# Arabidopsis thaliana RABA2C Ras-related protein RABA2c

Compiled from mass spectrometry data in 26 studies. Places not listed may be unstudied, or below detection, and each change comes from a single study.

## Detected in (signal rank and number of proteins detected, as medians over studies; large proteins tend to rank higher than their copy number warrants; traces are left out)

• leaf epidermis (Arabidopsis thaliana with Fusarium graminearum); rank 900 of 3600 (1 study)
• root; rank 1200 of 5700 (4 studies, 960 to 4200)
• seed; rank 1800 of 7800 (1 study)
• seedling; rank 1300 of 4200 (6 studies, 740 to 3700)
• seedling (Arabidopsis thaliana with Actinacidiphila cocklensis); rank 1000 of 2400 (1 study)
• seedling (Arabidopsis thaliana with Actinacidiphila bryophytorum); rank 1000 of 2400 (1 study)
• shoot; rank 1700 of 4400 (3 studies, 320 to 1800)
• whole plant; rank 1800 of 4600 (4 studies, 820 to 4700)
• leaf epidermis; rank 1700 of 3700 (1 study)
• cell suspension culture; rank 2100 of 4800 (1 study)
• rosette; rank 2700 of 4600 (2 studies, 2000 to 3500)

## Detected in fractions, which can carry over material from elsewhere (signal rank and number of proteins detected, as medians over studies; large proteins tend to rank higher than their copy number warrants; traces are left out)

• pollen, mitochondria; rank 93 of 880 (1 study)
• leaf, Golgi apparatus; rank 160 of 730 (1 study)
• cultured cells, clathrin-coated vesicles; rank 420 of 3400 (1 study)
• root, plasma membrane; rank 670 of 4800 (1 study)

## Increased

• imbibed (48 h) vs after-ripened seeds, monosomal fraction [seeds of Arabidopsis thaliana accession Col-0]: 3.9-fold (n=3)
• 150 mM NaCl for 2 days vs untreated, in Col-0 [seedlings of Arabidopsis thaliana Col-0]: 2.9-fold (n=3)
• nitrogen starvation vs control with nitrogen, in atg5 knockout [Arabidopsis thaliana plants]: 1.6-fold (n=4)

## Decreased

• Cvi-0 vs Col-0, imbibed seeds, monosomal fraction [seeds of Arabidopsis thaliana accession Cvi-0 vs seeds of Arabidopsis thaliana accession Col-0]: 3.4-fold (n=3)
• Cvi-0 vs Col-0, imbibed seeds, polysomal fraction [seeds of Arabidopsis thaliana accession Cvi-0 vs seeds of Arabidopsis thaliana accession Col-0]: 2.5-fold (n=3)
• 48 h white light vs 0 h (etiolated) [whole seedlings of Arabidopsis thaliana Col-0 grown 3 days in the dark]: 2.2-fold (n=3)
• 72 h white light vs 0 h (etiolated) [whole seedlings of Arabidopsis thaliana Col-0 grown 3 days in the dark]: 1.6-fold (n=3)
• 96 h white light vs 0 h (etiolated) [whole seedlings of Arabidopsis thaliana Col-0 grown 3 days in the dark]: 1.5-fold (n=3)
• proUBQ10::sfGFP-MfnG (OMY-producing) vs wild type [shoots of 14-day-old Arabidopsis thaliana seedlings grown on MS Gelzan plates]: 3.6-fold (n=3)
• carbon starvation vs control with carbon, in atg8 nine-gene mutant [Arabidopsis thaliana plants]: 2-fold (n=4)

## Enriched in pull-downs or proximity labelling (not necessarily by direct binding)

• AP-3β-GFP pull-down vs GFP alone [anti-GFP pull-downs from 7-day-old Arabidopsis thaliana seedlings expressing AP-3β-GFP vs anti-GFP pull-downs from 7-day-old Arabidopsis thaliana seedlings expressing GFP]: quantified only in AP-3β-GFP (n=2)